Title: Chaperonin CPN60-1, mitochondrial (CPN60I) in Zea mays

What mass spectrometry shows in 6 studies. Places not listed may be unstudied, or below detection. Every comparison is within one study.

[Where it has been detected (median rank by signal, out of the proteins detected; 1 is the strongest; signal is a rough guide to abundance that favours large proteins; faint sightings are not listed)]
- root [#96 of 1000 (4 studies, 64 to 430)]
- root (Zea mays with Herbaspirillum seropedicae) [#140 of 1000 (1 study)]
- leaf [#300 of 1400 (2 studies, 190 to 400)]
- embryo [#720 of 1700 (1 study)]

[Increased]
- roots of popcorn inbred line L80 (low nitrogen use efficiency) at V6 stage | low nitrogen (10% N) vs high nitrogen (100% N) | 2x (n=3)

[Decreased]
- callus induced in culture from immature zygotic embryos of maize Tuxpeño VS-535 vs immature zygotic embryos of maize Tuxpeño VS-535 | callus induced from immature embryo (one month) vs immature embryo | quantified only in Immature embryo (n=3)